== CG6108 Uncharacterized protein, isoform O, Drosophila melanogaster [M9PDE7] ==

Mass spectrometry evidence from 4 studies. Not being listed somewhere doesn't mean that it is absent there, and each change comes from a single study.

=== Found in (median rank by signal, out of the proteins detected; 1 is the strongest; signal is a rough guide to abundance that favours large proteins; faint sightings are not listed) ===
- prepupa — no. 2800 of 6900 (1 study)
- larva — no. 2800 of 5000 (1 study)
- testis — no. 3800 of 5700 (1 study)

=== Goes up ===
- dissected guts of adult male Drosophila melanogaster; P. entomophila infection (6 h) vs uninfected: quantified only in male 6 h infected (n=5)
- dissected guts of adult male Drosophila melanogaster; P. entomophila infection (16 h) vs uninfected: quantified only in male 16 h infected (n=5)
- dissected guts of adult female Drosophila melanogaster; P. entomophila infection (16 h) vs uninfected: quantified only in female 16 h infected (n=5)
- indirect flight muscles of adult Drosophila melanogaster; salm knockdown vs wild type: 5.5-fold (n=2)

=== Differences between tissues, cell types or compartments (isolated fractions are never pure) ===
- Drosophila melanogaster; jump muscle vs flight muscle: 5.3-fold higher (n=2)